# GTP 3',8-cyclase (moaA) in Bacillus subtilis

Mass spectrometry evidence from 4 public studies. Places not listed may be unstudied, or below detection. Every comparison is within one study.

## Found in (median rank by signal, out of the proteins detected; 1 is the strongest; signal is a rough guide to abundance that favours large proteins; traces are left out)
  cultured cells — no. 1100 of 1700 (3 studies, 980 to 1200)

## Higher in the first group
  3% ethanol (60 min) vs untreated, in stressosome deletion strain [Bacillus subtilis PY79 cells with clean deletion of rsbRA-rsbS and all other stressosome components]: 1.9× (n=3)
  ymcA deletion vs wild type, late exponential phase [Bacillus subtilis 168 cells grown in LB]: 1.5× (n=4)

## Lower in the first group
  transition phase vs late exponential phase, ymcA deletion [Bacillus subtilis 168 cells grown in LB]: 1.6× (n=4)
  20 h vs 8 h of biofilm growth [pellicle biofilm of Bacillus subtilis NCIB 3610]: 14× (n=3)
  32 h vs 8 h of biofilm growth [pellicle biofilm of Bacillus subtilis NCIB 3610]: 2× (n=3)